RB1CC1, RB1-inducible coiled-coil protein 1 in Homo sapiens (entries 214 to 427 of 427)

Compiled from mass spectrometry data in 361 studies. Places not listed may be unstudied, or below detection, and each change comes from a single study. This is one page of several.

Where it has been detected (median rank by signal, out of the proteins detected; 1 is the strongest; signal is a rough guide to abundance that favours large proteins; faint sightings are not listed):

  H441 cells | no. 4700 of 7700 (2 studies, 4400 to 5000)
  H460 cells | no. 4300 of 6500 (1 study)
  WM239A cells | no. 4600 of 7200 (1 study)
  proximal tubular epithelial cells | no. 4300 of 6400 (1 study)
  LS1034 cells | no. 4800 of 7900 (1 study)
  OVCAR-3 cells | no. 5000 of 8700 (2 studies, 4100 to 6000)
  K029A cells | no. 4400 of 6600 (1 study)
  NCI-H1568 cells | no. 4600 of 7200 (1 study)
  pancreatic cancer cells | no. 4600 of 7000 (2 studies, 4100 to 5200)
  liver sinusoidal endothelial cells | no. 4600 of 6800 (1 study)
  Ishikawa cells | no. 4600 of 6800 (1 study)
  lentoid bodies | no. 5200 of 8700 (1 study)
  MAST109 cells | no. 5200 of 8700 (1 study)
  LNCaP cells | no. 5200 of 8800 (1 study)
  Huh7 cells (Homo sapiens with Severe acute respiratory syndrome coronavirus 2) | no. 4900 of 7600 (1 study)
  Flp-In 293 cells | no. 4900 of 7700 (1 study)
  HEK293 Flp-In cells | no. 5200 of 8400 (1 study)
  BE(2)-C cells | no. 4900 of 7400 (1 study)
  PC-3 cells | no. 4700 of 7000 (2 studies, 4300 to 5200)
  OV81.2 cells | no. 4800 of 7200 (1 study)
  LP-1 cells | no. 5100 of 8100 (1 study)
  TT cells | no. 5100 of 8100 (1 study)
  THP-1 cells | no. 4800 of 7100 (1 study)
  T-REx-293 cells | no. 5400 of 8900 (1 study)
  SW480 cells | no. 5300 of 8500 (2 studies, 4500 to 6100)
  EBC-1 cells | no. 4900 of 7100 (1 study)
  Calu-3 cells (Homo sapiens with Severe acute respiratory syndrome coronavirus 2) | no. 5000 of 7400 (2 studies)
  iPSC-derived macrophages | no. 5600 of 9100 (1 study)
  Calu-3 cells | no. 5100 of 7400 (1 study)
  Caco-2 cells (Homo sapiens with Severe acute respiratory syndrome coronavirus 2) | no. 5100 of 7400 (1 study)
  OPM-2 cells | no. 5400 of 8100 (1 study)
  trophectoderm-like cells | no. 5700 of 8600 (1 study)
  iPSC-derived cardiomyocytes | no. 6600 of 11000 (1 study)
  PSN1 cells | no. 6000 of 8900 (1 study)
  lymphoma cell lines | no. 6100 of 9100 (1 study)

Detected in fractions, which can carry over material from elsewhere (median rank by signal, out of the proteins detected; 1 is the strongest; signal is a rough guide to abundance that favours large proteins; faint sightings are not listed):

  16HBE14o- cells, microvesicles | no. 180 of 3800 (1 study)
  16HBE14o- cells, microvesicles (Homo sapiens with Mycobacteroides abscessus) | no. 570 of 4500 (1 study)
  HEK293T cells, lysosomes | no. 530 of 2700 (1 study)
  K562 cells, lysosomal insoluble fraction | no. 610 of 3600 (1 study)
  A549 cells, late endosomes (Homo sapiens with Influenza A virus) | no. 920 of 7200 (1 study)
  LS1034 cells, culture medium | no. 880 of 5700 (1 study)
  rhabdomyosarcoma cells, membranes | no. 800 of 4500 (1 study)
  A549 cells, early endosomes (Homo sapiens with Influenza A virus) | no. 1400 of 7400 (1 study)
  fibroblasts, organelles | no. 1700 of 6700 (1 study)
  fibroblasts, organelles (Homo sapiens with Murine respirovirus) | no. 1800 of 6700 (1 study)
  fibroblasts, cytosol | no. 1800 of 6100 (1 study)
  glioblastoma cells, mitochondria-associated membranes | no. 2200 of 7500 (1 study)

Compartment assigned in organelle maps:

  cytosol, including cytoskeleton | HCC827 cells, NCI-H322 cells
  cytosol | U2OS cells, SGBS preadipocytes

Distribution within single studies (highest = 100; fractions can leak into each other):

  thyroid cancer cells 100, pleura cancer cell lines 91, biliary tract cancer cell lines 86, central nervous system cancer cell lines 77, down to endometrium cancer cell lines 43
  BT-549 cells 100, HCC1569 cells 61, MCF7 cells 44, HCC1954 cells 41, down to HCC1187 cells 30
  KG-1 cells 100, SD-1 cells 75, HL-60 cells 63, MOLM-13 cells 63, down to MM6 cells 19
  RPMI-8402 cells 100, ALL-SIL cells 89, P12-ICHIKAWA cells 88, DND-41 cells 80, down to TANOUE cells 32
  COR-L24 cells 100, SU.86.86 cells 46, KYSE-270 cells 35, TT cells 22
  BLM cells 100, NCI-H2030 cells 90, SK-MEL-2 cells 77, LPS141 cells 77, down to Jurkat cells 39
  Panc 10.05 cells 100, AsPC-1 cells 82, PANC-1 cells 81, HPAC cells 60, down to MIA PaCa-2 cells 48

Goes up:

  human 1BR3-hTERT immortalized fibroblasts; 6 Gy irradiation (48 h) vs untreated, in PBRM1 knockout cells: 1.4x (n=2)
  human BT-549 breast cancer cells vs human MCF-10A breast epithelial cells; BT-549 triple-negative breast cancer cells vs non-tumorigenic MCF-10A cells: 5.5x (n=9)
  10-week cortical organoids differentiated from human induced pluripotent stem cells vs human induced pluripotent stem cells (UCLiOO017-A-1 line); cortical organoids (IDMA medium) vs undifferentiated iPSCs: 1.6x (n=3)
  cultured human cells (FamC set); Torin plus ATR inhibitor vs Torin alone: 1.8x (n=4)
  FACS-sorted erythroid cells from in vitro differentiation of human CD34+ hematopoietic stem and progenitor cells; orthochromatic stage vs polychromatophilic stage: 1.7x (n=4)
  patient-derived GNS166 glioma stem cells cultured as adherent neural stem cell cultures; 5 µM FRB44 vs untreated: 1.6x (n=4)
  patient-derived GNS166 glioma stem cells cultured as adherent neural stem cell cultures; 5 µM FRB56 vs untreated: 1.5x (n=4)
  human HEK293T cells; OX40L overexpression vs wild type: quantified only in OX40L cells (n=4)
  human HMC3 microglial cells; Torin2 (24 h) vs DMSO: 1.7x (n=3)
  human hiPSC-derived Ngn2-induced neurons vs human hiPSCs; Ngn2-induced neurons (18 days) vs hiPSCs: 3.2x (n=2)
  iPSC-derived neurons expressing FUS-eGFP; 10 nM obatoclax (24 h) vs DMSO, in P525L mutant FUS-eGFP neurons: 1.6x
  human K029A melanoma cells; pitavastatin (24 h) vs DMSO, in BRAF-inhibitor resistant cells: 1.3x (n=3)
  human K562 cells with SNORD91A gene inactivated; PMA vs untreated, in SNORD91A-inactivated cells: quantified only in SNORD91A KO PMA (n=4)
  lysosomes isolated by Lyso-IP from human K562 CRISPRi cells (total lysosomal extract); ATP6V1E1 knockdown vs non-targeting control: 2.8x (n=3)
  human MCF7 breast cancer cells; STARD7 shRNA knockdown vs control shRNA: 2x (n=3)
  human MDA-MB-231 breast cancer cells; palbociclib (7 days) vs DMSO, in serum-containing medium: 1.4x (n=2)
  human MDA-MB-231 triple-negative breast cancer cells; radioresistant vs parental (radiosensitive): 2x (n=3)
  in vitro differentiated human SGBS adipocytes; 10 µM TBBPA vs DMSO (8 days): 1.5x (n=4)
  human VCaP prostate cancer cells after 2 days in hormone-deprived medium; 1 nM R1881 for 28 h vs DMSO: 1.6x (n=3)

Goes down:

  human ASC/TERT1 adipose-derived mesenchymal stem cells carrying an empty vector; osteogenic induction for 14 days vs growth medium (day 0), mock control cells: 1.7x (n=3)
  human ASC/TERT1 adipose-derived mesenchymal stem cells carrying a control shRNA vector; osteogenic induction for 14 days vs growth medium (day 0), control shRNA cells: 1.7x (n=3)
  human HEK293T cells; NDUFB10 knockout vs wild type: quantified only in wild type (n=3)
  human HEK293T cells; cysteine-free medium vs complete medium (24 h): 2.4x (n=4)
  human HEK293T cells; MLN4924 vs DMSO in cysteine-free medium: 2.8x (n=4)
  human HepG2 hepatoma cells; diclofenac plus interleukin-6 vs interleukin-6 alone: 2.2x (n=3)
  H9 human embryonic stem cells differentiating into induced neurons by NGN2 induction; day 2 vs day 0 of neuronal differentiation: 1.5x (n=2)
  H9 human embryonic stem cells differentiating into induced neurons by NGN2 induction; day 4 vs day 0 of neuronal differentiation: 1.3x (n=2)
  day-12 induced neurons derived from human H9 embryonic stem cells; ATG12 knockout vs wild type: 2x (n=4)
  human H9 embryonic stem cell-derived induced neurons at day 20 of differentiation; ATG12 knockout vs wild type: 1.6x (n=4)
  human Ff-I01 iPSCs differentiated into hepatocyte-like cells in 2D culture; day 4 of differentiation vs day 0 iPSCs: 1.7x (n=2)
  human Ff-I01 iPSCs differentiated into hepatocyte-like cells in 2D culture; day 7 of differentiation vs day 0 iPSCs: 1.7x (n=3)
  human Ff-I01 iPSCs differentiated into hepatocyte-like cells in 2D culture; day 9 of differentiation vs day 0 iPSCs: 1.5x (n=3)
  human Ff-I01 iPSCs differentiated into hepatocyte-like cells in 2D culture; day 11 of differentiation vs day 0 iPSCs: 1.7x (n=3); this study has 2 more such comparisons
  human PC3 prostate cancer cells vs human RWPE-1 benign prostate epithelial cells; PC3 prostate cancer cells vs benign RWPE-1 cells, both in MEM: 1.6x (n=3)
  human RPE1 cells arrested in G1 with palbociclib; palbociclib alone (enlarged) vs palbociclib plus Torin1 for 6 days: 1.4x (n=3)
  human RPE1 cells arrested in G1 with palbociclib; enlarged cells vs contact-inhibited cells, both in palbociclib for 6 days: 1.4x (n=3)
  human SH-SY5Y neuroblastoma cells; differentiated vs undifferentiated, wild type: quantified only in Undiff WT (n=3)
  human SW1222 colorectal cancer cells; hypoxia vs normoxia, both at pH 6.4: 1.7x (n=3)
  human U937 promonocytic cells; DON vs untreated: 1.4x (n=3)

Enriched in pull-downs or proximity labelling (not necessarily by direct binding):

  anti-HA affinity purifications from human cells stably expressing HA-tagged constructs; N-terminally tagged ULK1 pull-down vs HA-miniTURBO-GFP: 13x (n=3)
  anti-HA affinity purifications from human cells stably expressing HA-tagged constructs; C-terminally tagged ULK1 pull-down vs HA-miniTURBO-GFP: 29x (n=3)
  anti-HA affinity purifications from human cells stably expressing HA-tagged constructs; N-terminally tagged ATG13 pull-down vs HA-miniTURBO-GFP: 11x (n=3)
  anti-HA affinity purifications from human cells stably expressing HA-tagged constructs; C-terminally tagged ATG13 pull-down vs HA-miniTURBO-GFP: 8.4x (n=3); this study has 5 more such comparisons
  Sid-bait resin pull-downs from human cultured cells; Sid bait pull-down vs resin without bait, untreated cells: 11x (n=3)
  Sid-bait resin pull-downs from human cultured cells; Sid bait pull-down vs resin without bait, monensin-treated cells: 8.2x (n=3)
  streptavidin pull-downs of BioID-labelled proteins from human Flp-In T-REx 293 cells; RPAP3 BioID vs EGFP BioID, starvation: 2.5x (n=3)
  streptavidin pull-downs of biotinylated proteins from human HAP1 cells; TurboID-PARP7 pull-down vs parental cells without TurboID: quantified only in TurboID-PARP7 (n=3)
  GFP-Trap pull-downs from doxycycline-induced human Flp-In T-REx 293 cells; GFP-FIP200 pull-down vs GFP alone, complete medium: 430x (n=3)
  GFP-Trap pull-downs from doxycycline-induced human Flp-In T-REx 293 cells; GFP-FIP200 pull-down vs GFP alone, EBSS starvation for 2 h: 850x (n=3)
  APEX2 proximity-labelling streptavidin pull-downs from human HEK293 Flp-In T-REx cells; APEX2-ULK1 vs APEX2 alone, both with non-targeting siRNA: 4.4x (n=3)
  streptavidin pull-downs from human HEK293 Flp-In cells expressing doxycycline-induced TurboID-NUDT5, grown with adenosine and biotin vs streptavidin pull-downs from human HEK293 Flp-In cells expressing doxycycline-induced TurboID-GFP, grown with adenosine and biotin; TurboID-NUDT5 vs TurboID-GFP: 2.3x (n=3)
  anti-HA pull-downs from human HEK293T cells; HA-GABARAP-L2 WT pull-down vs HA-only control: quantified only in GABARAP-L2 WT (n=3)
  anti-HA pull-downs from human HEK293T cells; HA-GABARAP-L2 S87/88A pull-down vs HA-only control: quantified only in S87/88A (n=3)
  anti-HA pull-downs from human HEK293T cells; HA-GABARAP-L2 S87/88D pull-down vs HA-only control: quantified only in S87/88D (n=3)
  anti-FLAG pull-downs from human HEK293T cells; wild-type RPAP3-FLAG pull-down vs empty FLAG vector: quantified only in RPAP3 WT (n=3)
  anti-FLAG pull-downs from human HEK293T cells; FLAG-GABARAPL1 pull-down vs control: quantified only in GABARAPL1 WT (n=2)
  anti-GFP pull-downs from human HEK293T cells transiently expressing GFP-fusion proteins; GFP-TRIB3 pull-down vs GFP alone: 7.3x (n=3)
  anti-FLAG pull-downs from human HEK293T cells transfected with FLAG-tagged YARS1 vs anti-FLAG pull-downs from human HEK293T cells transfected with FLAG tag only; FLAG-YARS1 pull-down vs FLAG tag alone: 2.2x (n=3)
  streptavidin pull-downs of APEX2-biotinylated proteins from human HEK293T cells; lysosomal APEX2 (LAMP1) vs cytosolic APEX2 (NES): 2.7x (n=3)
  centrosome-bait immunoprecipitates from iPSC-derived human neural stem cells (day 15); CDK5RAP2 pull-down vs no-antibody control, DMSO-treated: quantified only in CDK5RAP2 DMSO (n=4)
  streptavidin pull-downs from VPS37A knockout human U-2 OS cells expressing FLAG-APEX2, starved for 90 min; APEX2-LC3B pull-down vs APEX2 alone: 10x (n=3)
  APEX2 proximity-labelling streptavidin pull-downs from human U2OS Flp-In T-REx cells expressing mitochondria-anchored FRB-FIS1; APEX2-ULK1 wild type vs APEX2 alone, both tethered to mitochondria: 4.1x (n=3)
  APEX2 proximity-labelling streptavidin pull-downs from human U2OS Flp-In T-REx cells expressing mitochondria-anchored FRB-FIS1; APEX2-ULK1-K46I vs APEX2 alone, both tethered to mitochondria: 14x (n=3)

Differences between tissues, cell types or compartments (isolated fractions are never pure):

  Homo sapiens A549 cells; late vs early endosomes, infected without amphotericin B: 1.8x higher (n=3)
  Homo sapiens CD4+ T cells; nucleus vs cytosol, resting cells: 2.3x lower (n=3)
  Homo sapiens CD4+ T cells; membrane/organelle fraction vs cytosol, resting cells: 1.6x lower (n=3)
  cortical brain tissue of healthy adult humans; isolated cerebral vessels vs bulk cortical tissue: 2.1x higher (n=4)
  human HEK293T cells expressing cleavable epitope-tagged REEP5; microsomes vs cell lysate: 1.4x lower (n=3)
  Homo sapiens; HT-29 cells vs iPSCs: 1.4x lower (n=3)
  Homo sapiens; PC3 vs 22RV1 cells, both vehicle controls in full medium: 2.3x lower (n=2)
  Homo sapiens; RKO cells vs iPSCs: 1.4x lower (n=3)

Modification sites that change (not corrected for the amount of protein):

  K1353 acetylation (Q8TDY2): human HAP1 cells; HDAC3 knockout with catalytically inactive HDAC3 vs wild type: 1.6x higher (n=3)
  S1222 phosphorylation (Q8TDY2): human NCI-H358 lung cancer cells; MRTX1257 (24 h) vs DMSO: 2.8x higher (n=4)
  S1222 phosphorylation (Q8TDY2): human MIA PaCa-2 pancreatic cancer cells; MRTX1257 (24 h) vs DMSO: 1.5x higher (n=4)
  S1222 phosphorylation (Q8TDY2): human OVCAR5 ovarian cancer cells; cisplatin for 24 h vs untreated, V5 control cells: 3.1x higher (n=4)
  S1222 phosphorylation (Q8TDY2): human OVCAR5 ovarian cancer cells; cisplatin for 24 h vs untreated, V5-CT45 cells: 2.8x higher (n=4)
  S1286 phosphorylation (Q8TDY2): human OVCAR5 ovarian cancer cells; cisplatin for 24 h vs untreated, V5 control cells: quantified only in V5 untreated (n=4)
  S1286 phosphorylation (Q8TDY2): human PANC-1 pancreatic carcinoma cells; vvDD-IL2 vaccinia virus infection vs mock: 1.3x higher (n=4)
  S1286 phosphorylation (Q8TDY2): human retinal pigment epithelial cells; okadaic acid vs untreated: 8.1x higher (n=3)
  S1370 phosphorylation (Q8TDY2): human A549 cells; HBSS starvation (1 h) vs fed DMEM: 3x higher (n=6)
  S1370 phosphorylation (Q8TDY2): human retinal pigment epithelial cells; okadaic acid vs untreated: 4x higher (n=3)
  S1484 phosphorylation (Q8TDY2): human HaCaT cells; 10% serum (10 min) vs untreated: 1.7x higher (n=4)
  S212 phosphorylation (Q8TDY2): human NCI-H358 lung cancer cells; MRTX1257 (24 h) vs DMSO: 1.8x higher (n=4)
  S222 phosphorylation (Q8TDY2): human BL-2 Burkitt lymphoma cells; 30 min anti-IgM stimulation vs unstimulated, both with DMSO solvent: 1.7x higher (n=2)
  S222 phosphorylation (Q8TDY2): human HCT116 cells; Salmonella infection (30 min) vs uninfected: 1.7x higher (n=3)
  S222 phosphorylation (Q8TDY2): human skin-derived mast cells cultured from skin; SCF (8 min) vs untreated: 1.9x higher (n=3)
  S222 phosphorylation (Q8TDY2): human skin-derived mast cells cultured from foreskin tissue; SCF (8 min) vs untreated: 1.9x higher (n=3)
  S222 phosphorylation (Q8TDY2): human pluripotent stem cells differentiating into cerebral organoids; 8 days vs 0 min of differentiation: 1.4x higher (n=4)
  S222 phosphorylation (Q8TDY2): human SU-DHL-4 cells; additional 10% serum (10 min) vs untreated: 8.1x higher (n=4)
  S222 phosphorylation (Q8TDY2): human SW-480 colorectal adenocarcinoma cells; LB-100 (4 µM, 12 h) vs untreated: 1.6x higher (n=4)
  S229 phosphorylation (Q8TDY2): human OVCAR5 ovarian cancer cells; cisplatin for 24 h vs untreated, V5-CT45 cells: quantified only in CT45 cisplatin 24h (n=4)
  S237 phosphorylation (Q8TDY2): human BL-2 Burkitt lymphoma cells; 30 min anti-IgM stimulation vs unstimulated, both with DMSO solvent: 1.4x lower (n=2)
  S237 phosphorylation (Q8TDY2): washed blood platelets from healthy adult volunteers; CRP-XL (10 µg/ml, 5 min) vs resting: 2.3x lower (n=5)
  S237 phosphorylation (Q8TDY2): differentiated human SGBS adipocytes at day 12 vs human SGBS preadipocytes; differentiated adipocytes (solvent) vs preadipocytes: 3x higher (n=4)
  S237 phosphorylation (Q8TDY2): human pluripotent stem cells differentiating into cerebral organoids; 8 days vs 0 min of differentiation: 1.5x higher (n=4)
  S243 phosphorylation (Q8TDY2): human cardiac myocytes (HCM) in culture; 10% serum (10 min) vs untreated: 24x higher (n=4)
  S243 phosphorylation (Q8TDY2): FACS-sorted erythroid cells from in vitro differentiation of human CD34+ hematopoietic stem and progenitor cells; orthochromatic stage vs polychromatophilic stage: 2.7x higher (n=4)
  S243 phosphorylation (Q8TDY2): human ML-1 cells; 10% serum (10 min) vs untreated: 14x higher (n=4)
  S243 phosphorylation (Q8TDY2): human PANC-1 pancreatic carcinoma cells; vvDD-IL2 vaccinia virus infection vs mock: 1.6x higher (n=4)
  S253 phosphorylation (Q8TDY2): human cardiac myocytes (HCM) in culture; 10% serum (10 min) vs untreated: 1.8x lower (n=4)
  S253 phosphorylation (Q8TDY2): human ML-1 cells; 10% serum (10 min) vs untreated: 2.3x lower (n=4)
  S253 phosphorylation (Q8TDY2): human PANC-1 pancreatic carcinoma cells; vvDD-IL2 vaccinia virus infection vs mock: 1.4x higher (n=4)
  S257 phosphorylation (Q8TDY2): human RPE1 epithelial cells; DYRK1B-SFB overexpression (doxycycline, 36 h) vs DYRK1B control line: 2.3x higher (n=2)
  S257 phosphorylation (Q8TDY2): human skin-derived mast cells cultured from skin; SCF (30 min) vs untreated: 2.1x lower (n=3)
  S257 phosphorylation (Q8TDY2): human skin-derived mast cells cultured from foreskin tissue; SCF (30 min) vs untreated: 2.1x lower (n=3)
  S257 phosphorylation (Q8TDY2): human pluripotent stem cells differentiating into cerebral organoids; 8 days vs 0 min of differentiation: 1.4x higher (n=4)
  S261 phosphorylation (Q8TDY2): FACS-sorted erythroid cells from in vitro differentiation of human CD34+ hematopoietic stem and progenitor cells; orthochromatic stage vs polychromatophilic stage: 2.5x higher (n=4)
  S261 phosphorylation (Q8TDY2): human NCI-H358 lung cancer cells; MRTX1257 (24 h) vs DMSO: 1.4x higher (n=4)
  S261 phosphorylation (Q8TDY2): human SH-SY5Y neuroblastoma cells, serum-starved for 4 h; IGF-1 (10 nM, 15 min) vs unstimulated: 1.8x lower (n=6)
  S261 phosphorylation (Q8TDY2): human pluripotent stem cells differentiating into cerebral organoids; 8 days vs 0 min of differentiation: 1.5x higher (n=4)
  S261 and/or S266 phosphorylation (Q8TDY2): human PANC-1 pancreatic carcinoma cells; vvDD-IL2 vaccinia virus infection vs mock: 1.9x higher (n=4)
  S266 phosphorylation (Q8TDY2): human RPE1 epithelial cells; DYRK1B-SFB overexpression (doxycycline, 36 h) vs DYRK1B control line: 1.5x higher (n=2)
  S266 phosphorylation (Q8TDY2): human pluripotent stem cells differentiating into cerebral organoids; 4 days vs 0 min of differentiation: 1.6x higher (n=4)
  S266 phosphorylation (Q8TDY2): human pluripotent stem cells differentiating into cerebral organoids; 8 days vs 0 min of differentiation: 2x higher (n=4)
  S624 phosphorylation (Q8TDY2): human A549 cells; HBSS starvation (1 h) vs fed DMEM: 1.7x higher (n=6)
  S624 phosphorylation (Q8TDY2): FACS-sorted erythroid cells from in vitro differentiation of human CD34+ hematopoietic stem and progenitor cells; orthochromatic stage vs polychromatophilic stage: 4.4x higher (n=4)
  S624 phosphorylation (Q8TDY2): human pancreatic ductal adenocarcinoma cells; copanlisib (24 h) vs vehicle control (24 h): 1.8x higher (n=3)
  S624 phosphorylation (Q8TDY2): human pancreatic ductal adenocarcinoma cells; copanlisib plus subasumstat (24 h) vs vehicle control (24 h): 1.9x higher (n=3)
  S624 phosphorylation (Q8TDY2): human RPE-1 retinal pigment epithelial cells; DYRK1A(WT)-SFB overexpression vs parental: 1.4x higher (n=4)
  S624 phosphorylation (Q8TDY2): human RPE-1 retinal pigment epithelial cells; kinase-dead DYRK1A(K188R)-SFB vs wild-type DYRK1A-SFB overexpression: 1.6x lower (n=4)
  S629 phosphorylation (Q8TDY2): human BT-474 cells; 10% serum (10 min) vs untreated: 1.6x lower (n=4)
  S629 phosphorylation (Q8TDY2): human MIA PaCa-2 cells; 10% serum (10 min) vs untreated: 3.6x lower (n=4)
  S629 phosphorylation (Q8TDY2): human ML-1 cells; 10% serum (10 min) vs untreated: 2.6x lower (n=4)
  S629 phosphorylation (Q8TDY2): human PANC-1 pancreatic carcinoma cells; vvDD-IL2 vaccinia virus infection vs mock: 1.3x higher (n=4)
  S642 phosphorylation (Q8TDY2): human 59M ovarian cancer cells; CT45 siRNA vs control siRNA, untreated: 1.7x lower (n=4)
  S642 phosphorylation (Q8TDY2): human 59M ovarian cancer cells; CT45 siRNA vs control siRNA, carboplatin: 1.8x lower (n=4)
  S644 phosphorylation (Q8TDY2): human cardiac myocytes (HCM) in culture; 10% serum (10 min) vs untreated: 1.6x lower (n=4)
  S644 phosphorylation (Q8TDY2): FACS-sorted erythroid cells from in vitro differentiation of human CD34+ hematopoietic stem and progenitor cells; orthochromatic stage vs polychromatophilic stage: 5.5x higher (n=4)
  S644 phosphorylation (Q8TDY2): human NCI-H358 lung cancer cells; MRTX1257 (24 h) vs DMSO: 2.3x higher (n=4)
  S644 phosphorylation (Q8TDY2): human MIA PaCa-2 pancreatic cancer cells; MRTX1257 (24 h) vs DMSO: 1.4x higher (n=4)
  S644 phosphorylation (Q8TDY2): human OVCAR5 ovarian cancer cells; cisplatin for 24 h vs untreated, V5 control cells: quantified only in V5 cisplatin 24h (n=4)
  S644 phosphorylation (Q8TDY2): human OVCAR5 ovarian cancer cells; cisplatin for 24 h vs untreated, V5-CT45 cells: quantified only in CT45 cisplatin 24h (n=4)
  S644 phosphorylation (Q8TDY2): human PANC-1 pancreatic carcinoma cells; vvDD-IL2 vaccinia virus infection vs mock: 1.5x higher (n=4)
  S644 phosphorylation (Q8TDY2): human RPE-1 retinal pigment epithelial cells; DYRK1A(WT)-SFB overexpression vs parental: 1.5x higher (n=4)
  S644 phosphorylation (Q8TDY2): human RPE-1 retinal pigment epithelial cells; kinase-dead DYRK1A(K188R)-SFB vs wild-type DYRK1A-SFB overexpression: 1.7x lower (n=4)
  S644 phosphorylation (Q8TDY2): human SW837 colorectal cancer cells; MRTX1257 (24 h) vs DMSO: 1.8x higher (n=4)
  S647 phosphorylation (Q8TDY2): human OVCAR5 ovarian cancer cells; cisplatin for 24 h vs untreated, V5 control cells: 1.7x higher (n=4)
  S647 phosphorylation (Q8TDY2): human OVCAR5 ovarian cancer cells; cisplatin for 24 h vs untreated, V5-CT45 cells: 1.7x higher (n=4)
  S647 phosphorylation (Q8TDY2): differentiated human SGBS adipocytes at day 12 vs human SGBS preadipocytes; differentiated adipocytes (solvent) vs preadipocytes: quantified only in preadipocytes (n=4)
  S647 phosphorylation (Q8TDY2): human skin-derived mast cells cultured from skin; SCF (30 min) vs untreated: 2.2x lower (n=3)
  S647 phosphorylation (Q8TDY2): human skin-derived mast cells cultured from foreskin tissue; SCF (30 min) vs untreated: 2.2x lower (n=3)
  S647 phosphorylation (Q8TDY2): human pluripotent stem cells differentiating into cerebral organoids; 8 days vs 0 min of differentiation: 1.4x higher (n=4)
  S653 phosphorylation (Q8TDY2): human 59M ovarian cancer cells; CT45 siRNA vs control siRNA, carboplatin: 1.7x lower (n=4)
  S653 phosphorylation (Q8TDY2): human BL-2 Burkitt lymphoma cells; 30 min anti-IgM stimulation vs unstimulated, both with DMSO solvent: 1.3x higher (n=2)
  S653 phosphorylation (Q8TDY2): human cardiac myocytes (HCM) in culture; 10% serum (10 min) vs untreated: 1.6x higher (n=4)
  S653 phosphorylation (Q8TDY2): human NCI-H358 lung cancer cells; MRTX1257 (24 h) vs DMSO: 1.5x lower (n=4)
  S653 phosphorylation (Q8TDY2): human OVCAR5 ovarian cancer cells; cisplatin for 24 h vs untreated, V5 control cells: 3.5x higher (n=4)
  S653 phosphorylation (Q8TDY2): human OVCAR5 ovarian cancer cells; cisplatin for 24 h vs untreated, V5-CT45 cells: 3x higher (n=4)
  S653 phosphorylation (Q8TDY2): human RPE-1 retinal pigment epithelial cells; DYRK1A(WT)-SFB overexpression vs parental: 1.5x higher (n=4)
  S653 phosphorylation (Q8TDY2): human RPE-1 retinal pigment epithelial cells; kinase-dead DYRK1A(K188R)-SFB vs wild-type DYRK1A-SFB overexpression: 1.5x lower (n=4)
  S653 phosphorylation (Q8TDY2): human skin-derived mast cells cultured from skin; SCF (30 min) vs untreated: 1.9x higher (n=3)
  S653 phosphorylation (Q8TDY2): human skin-derived mast cells cultured from foreskin tissue; SCF (30 min) vs untreated: 1.9x higher (n=3)
  S667 phosphorylation (Q8TDY2): human BT-474 cells; 10% serum (10 min) vs untreated: 3.1x lower (n=4)
  S793 phosphorylation (Q8TDY2): human DLD-1 cells; 10% serum (10 min) vs untreated: 9.5x lower (n=4)
  S954 phosphorylation (Q8TDY2): human pancreatic islets from an organ donor; GLP-1 (100 nM) vs buffer with 10 mM glucose: 11x higher (n=4)
  S954 phosphorylation (Q8TDY2): human pancreatic islets from an organ donor; semaglutide (100 nM) vs buffer with 10 mM glucose: 20x higher (n=4)
  S986 phosphorylation (Q8TDY2): human BT-474 cells; 10% serum (10 min) vs untreated: 3x lower (n=4)
  T646 phosphorylation (Q8TDY2): human SW837 colorectal cancer cells; MRTX1257 (24 h) vs DMSO: 2.3x higher (n=4)